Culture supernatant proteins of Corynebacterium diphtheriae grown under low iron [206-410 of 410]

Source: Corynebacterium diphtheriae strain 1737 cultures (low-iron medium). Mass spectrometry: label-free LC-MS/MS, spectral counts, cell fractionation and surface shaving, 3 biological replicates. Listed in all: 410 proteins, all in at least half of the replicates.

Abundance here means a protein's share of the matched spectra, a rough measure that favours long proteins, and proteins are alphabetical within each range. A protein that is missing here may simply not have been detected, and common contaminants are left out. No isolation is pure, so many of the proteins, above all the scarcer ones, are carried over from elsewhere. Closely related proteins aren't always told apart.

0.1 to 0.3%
adhA (Alcohol dehydrogenase)
ahcY (Adenosylhomocysteinase)
atpG (ATP synthase gamma chain)
atpH (ATP synthase subunit delta)
cobN (Putative cobalamin biosynthesis related protein)
dapD (2,3,4,5-tetrahydropyridine-2,6-dicarboxylate N-succinyltransferase)
deaD (ATP-dependent RNA helicase DeaD)
deoC (Deoxyribose-phosphate aldolase)
DIP0006 (Uncharacterized protein)
DIP0103 (Antitoxin)
DIP0124 (Putative membrane protein)
DIP0157 (Putative secreted protein)
DIP0169 (Putative secreted protein)
DIP0225 (Putative secreted polysaccharide deacetylase)
DIP0237 (Putative surface anchored protein)
DIP0260 (Nucleoid-associated protein DIP0260)
DIP0303 (Putative transcription regulator)
DIP0357 (Putative secreted bifunctional (Alpha-amylase and endo-alpha-glucosidase): starch degradation and integral membrane protein)
DIP0397 (Putative secreted protein)
DIP0439 (Putative membrane protein)
DIP0515 (Putative transport system secreted protein)
DIP0687 (Putative phosphomannomutase)
DIP0736 (Putative protease)
DIP0970 (Putative secreted protein)
DIP0974 (Putative aminotransferase)
DIP0989 (Putative hydrolase)
DIP1043 (YrdC-like domain-containing protein)
DIP1157 (DoxX family protein)
DIP1287 (UPF0210 protein DIP1287)
DIP1363 (Putative isomerase)
DIP1378 (Probable transcriptional regulatory protein DIP1378)
DIP1391 (Putative membrane protein)
DIP1481 (Putative secreted protein)
DIP1570 (Putative secreted protein)
DIP1631 (Fe-S_biosyn domain-containing protein)
DIP1728 (Putative peptidase)
DIP1740 (Putative ABC transport system solute-binding secreted protein)
DIP1815 (Putative lipoprotein)
DIP1880 (Putative exported protein)
DIP1979 (Carbonic anhydrase)
DIP2017 (Putative secreted protein)
DIP2032 (Putative protease)
DIP2056 (Putative ferredoxin/ferredoxin-NADP reductase)
DIP2062 (Putative surface anchored protein)
DIP2115 (Putative aldehyde dehydrogenase)
DIP2207 (Conserved putative secreted protein)
DIP2227 (Probable surface-anchored fimbrial subunit)
DIP2262 (Putative oxidoreductase)
DIP2267 (Putative two component system response regulator protein)
DIP2339 (Putative major secreted protein)
DIP2370 (Putative secreted protein)
engA (GTPase Der)
ettA (Energy-dependent translational throttle protein EttA)
folD (Bifunctional protein FolD)
ftsH (ATP-dependent zinc metalloprotease FtsH)
gbsA (Betaine aldehyde dehydrogenase)
glnA1 (Glutamine synthetase)
hemB (Delta-aminolevulinic acid dehydratase)
ilvE (Branched-chain-amino-acid aminotransferase)
infB (Translation initiation factor IF-2)
mihF (Integration host factor)
ndh (NADH dehydrogenase)
ndk (Nucleoside diphosphate kinase)
odhI (Oxoglutarate dehydrogenase inhibitor)
pepA (Probable cytosol aminopeptidase)
pnp (Polyribonucleotide nucleotidyltransferase)
ppa (Inorganic pyrophosphatase)
proS (Proline--tRNA ligase)
pyk (Pyruvate kinase)
pyrC (Dihydroorotase)
qcrB (Cytochrome bc1 complex cytochrome b subunit)
rho (Transcription termination factor Rho)
rnj (Ribonuclease J)
rplE (Large ribosomal subunit protein uL5)
rplU (Large ribosomal subunit protein bL21)
rplW (Large ribosomal subunit protein uL23)
rpmA (Large ribosomal subunit protein bL27)
rpsD (Small ribosomal subunit protein uS4)
rpsP (Small ribosomal subunit protein bS16)
sbm (Putative methylmalonyl-CoA mutase large subunit)
secA1 (Protein translocase subunit SecA 1)
thrA (Homoserine dehydrogenase)
thrB (Homoserine kinase)
thrC (Threonine synthase)
valS (Valine--tRNA ligase)

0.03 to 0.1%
ahpD (Alkyl hydroperoxide reductase AhpD)
alaS (Alanine--tRNA ligase)
argR (Arginine repressor)
asd (Aspartate-semialdehyde dehydrogenase)
aspS (Aspartate--tRNA(Asp/Asn) ligase)
bcp (Bacterioferritin comigratory protein)
bipA (50S ribosomal subunit assembly factor BipA)
carA (Carbamoyl phosphate synthase small chain)
cspA (Cold-shock protein)
dapA (4-hydroxy-tetrahydrodipicolinate synthase)
DIP0021 (Putative solute-binding lipoprotein)
DIP0023 (Putative ABC transport protein, ATP-binding protein)
DIP0160 (Galactan 5-O-arabinofuranosyltransferase)
DIP0161 (Putative oxidoreductase)
DIP0233 (Putative fimbrial associated sortase-like protein)
DIP0274 (Putative mutase)
DIP0371 (Putative succinate dehydrogenase)
DIP0451 (Uncharacterized protein)
DIP0539 (Putative sugar ABC transport syste ATP-binding protein)
DIP0543 (Putative sialidase)
DIP0544 (Putative secreted protein)
DIP0581 (IMPDH domain-containing protein)
DIP0605 (AMIN-like domain-containing protein)
DIP0639 (Primosomal protein)
DIP0648 (Uncharacterized protein)
DIP0656 (Putative transcriptional regulatory protein)
DIP0671 (Putative hydrogenase nickel incorporation protein)
DIP0711 (DUF4288 domain-containing protein)
DIP0716 (Putative secreted protein)
DIP0854 (Putative two component system response regulator)
DIP0856 (Putative serine protease)
DIP0862 (UTP--glucose-1-phosphate uridylyltransferase)
DIP0873 (Uncharacterized protein)
DIP0892 (Glyceraldehyde-3-phosphate dehydrogenase)
DIP0918 (Putative membrane protein)
DIP0939 (Fructose-1,6-bisphosphatase)
DIP0940 (Putative membrane protein)
DIP1057 (Putative methylmalonyl-CoA epimerase)
DIP1064 (Putative thioredoxin-like protein)
DIP1175 (UPF0434 protein DIP1175)
DIP1273 (Putative methylmalonyl-CoA mutase small subunit)
DIP1293 (Putative ABC transport system, ATP-binding subunit)
DIP1399 (DUF3710 domain-containing protein)
DIP1409 (DUF3039 domain-containing protein)
DIP1494 (Putative glutathione reductase)
DIP1501 (Putative membrane protein)
DIP1545 (DNA-binding protein)
DIP1552 (Alpha-1,4 glucan phosphorylase)
DIP1596 (Putative cell division protein)
DIP1651 (SMI1_KNR4 domain-containing protein)
DIP1653 (Putative exported protein)
DIP1664 (Nudix hydrolase domain-containing protein)
DIP1688 (Putative secreted protein)
DIP1693 (Putative N-acetylglucosamine related protein)
DIP1710 (Putative ferric uptake regulatory protein)
DIP1756 (Putative DNA methyltransferase)
DIP1768 (Uncharacterized protein)
DIP1785 (Mur ligase family protein)
DIP1811 (Putative zinc-binding dehydrogenase)
DIP1852 (Lactamase_B domain-containing protein)
DIP1858 (Nicotinate phosphoribosyltransferase)
DIP1886 (Putative ABC transport system ATP-binding protein)
DIP1961 (Uncharacterized protein)
DIP1976 (Putative membrane protein)
DIP1984 (Septicolysin)
DIP2005 (Putative D-Ala D-Ala carboxypeptidase)
DIP2060 (Putative membrane protein)
DIP2130 (Putative phosphoribosylformylglycinamidine synthase)
DIP2162 (Putative ABC transport system, solute-binding protein)
DIP2176 (Putative integral membrane protein)
DIP2195 (Conserved putative integral membrane protein)
DIP2242 (Septum_form domain-containing protein)
DIP2250 (Putative membrane protein)
DIP2253 (DUF5926 domain-containing protein)
DIP2282 (PspA/IM30 family protein)
DIP2334 (Putative dihydroxyacetone kinase sununit)
DIP2346 (UPF0371 protein DIP2346)
DIP2364 (Uncharacterized protein)
efp (Elongation factor P)
ffh (Signal recognition particle protein)
gatC (Aspartyl/glutamyl-tRNA(Asn/Gln) amidotransferase subunit C)
gmk (Guanylate kinase)
greA (Transcription elongation factor GreA)
gyrB (DNA gyrase subunit B)
hemL (Glutamate-1-semialdehyde 2,1-aminomutase)
hisF (Imidazole glycerol phosphate synthase subunit HisF)
infA (Translation initiation factor IF-1)
infC (Translation initiation factor IF-3)
ispG (4-hydroxy-3-methylbut-2-en-1-yl diphosphate synthase (flavodoxin))
ldh (L-lactate dehydrogenase)
lpd (Dihydrolipoyl dehydrogenase)
lpdA (Dihydrolipoamide dehydrogenase)
mqo (Probable malate:quinone oxidoreductase)
murG (UDP-N-acetylglucosamine--N-acetylmuramyl-(pentapeptide) pyrophosphoryl-undecaprenol N-acetylglucosamine transferase)
narG (Nitrate reductase (quinone))
nrdF1 (Ribonucleoside-diphosphate reductase subunit beta)
pbpA (Putative secreted penicillin-binding protein)
pccB2 (Propionyl-CoA carboxylase beta chain 2)
pheS (Phenylalanine--tRNA ligase alpha subunit)
pheT (Phenylalanine--tRNA ligase beta subunit)
ppgK (Polyphosphate glucokinase)
pta (Phosphate acetyltransferase)
purE (N5-carboxyaminoimidazole ribonucleotide mutase)
purK (N5-carboxyaminoimidazole ribonucleotide synthase)
pycB (Pyruvate carboxylase subunit B)
pyrE (Orotate phosphoribosyltransferase)
pyrR (Bifunctional protein PyrR)
ribA (Riboflavin biosynthesis protein RibBA)
rplD (Large ribosomal subunit protein uL4)
rplM (Large ribosomal subunit protein uL13)
rplN (Large ribosomal subunit protein uL14)
rplO (Large ribosomal subunit protein uL15)
rplS (Large ribosomal subunit protein bL19)
rplT (Large ribosomal subunit protein bL20)
rpmF (Large ribosomal subunit protein bL32)
rpsS (Small ribosomal subunit protein uS19)
rpsT (Small ribosomal subunit protein bS20)
ssb1 (Single-stranded DNA-binding protein)
trxA (Thioredoxin)
uvrA (UvrABC system protein A)